Oryza sativa Os11g0123400 (ethanolamine-phosphate cytidylyltransferase) [A0A0N7KSC9]

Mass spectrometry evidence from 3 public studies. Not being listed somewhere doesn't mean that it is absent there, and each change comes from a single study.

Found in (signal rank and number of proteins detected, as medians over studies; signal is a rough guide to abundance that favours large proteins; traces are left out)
  seed: rank 1800 of 6000 (1 study)
  leaf: rank 2000 of 7000 (2 studies, 1800 to 2200)

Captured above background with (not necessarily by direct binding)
  pull-downs from native extracts of 2-week-old rice seedlings; pull-down from GPX1-overexpressing line vs wild type: 5.1x (n=3)